YLP motif containing 1 (YLPM1), Bos taurus [E1BGC5]

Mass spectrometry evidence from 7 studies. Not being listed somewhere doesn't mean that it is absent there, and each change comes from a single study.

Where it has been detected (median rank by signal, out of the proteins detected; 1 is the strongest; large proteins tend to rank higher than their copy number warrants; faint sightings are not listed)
- arcuate nucleus | no. 780 of 4300 (1 study)
- testis | no. 850 of 4400 (1 study)
- MDBK cells (Bos taurus with Caprine alphaherpesvirus 1) | no. 850 of 3100 (1 study)
- MDBK cells | no. 860 of 3100 (1 study)
- endometrial epithelial cells | no. 1100 of 1700 (1 study)
- anterior pituitary | no. 1800 of 3800 (1 study)
- myoblasts | no. 2600 of 4800 (1 study)
- granulosa cells | no. 2800 of 4100 (1 study)